Homo sapiens Poly (ADP-ribose) polymerase family, member 12, isoform CRA_b (ZC3HDC1)

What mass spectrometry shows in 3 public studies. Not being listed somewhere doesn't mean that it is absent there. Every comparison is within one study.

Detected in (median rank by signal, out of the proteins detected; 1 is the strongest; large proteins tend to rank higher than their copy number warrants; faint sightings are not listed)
AML cells [#3400 of 5700 (1 study)]
THP-1 cells [#3300 of 4800 (1 study)]
craniopharyngioma [#3600 of 5300 (1 study)]